disA, DNA integrity scanning protein DisA in Bacillus subtilis

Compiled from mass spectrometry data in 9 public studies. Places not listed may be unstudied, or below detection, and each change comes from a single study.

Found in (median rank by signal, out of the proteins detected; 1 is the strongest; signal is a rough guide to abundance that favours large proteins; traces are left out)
  pellicle biofilm; #820 of 2500 (1 study)
  spores; #820 of 1800 (1 study)
  cultured cells; #870 of 1700 (7 studies, 660 to 1000)

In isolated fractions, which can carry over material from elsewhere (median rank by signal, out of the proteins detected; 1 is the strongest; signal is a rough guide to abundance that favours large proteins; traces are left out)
  cultured cells, soluble fraction; #470 of 1700 (1 study)

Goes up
  Bacillus subtilis PY79 wild-type cells | 3% ethanol (60 min) vs untreated | 1.6-fold (n=3)
  pellicle biofilm of Bacillus subtilis NCIB 3610 | 20 h vs 8 h of biofilm growth | 1.6-fold (n=3)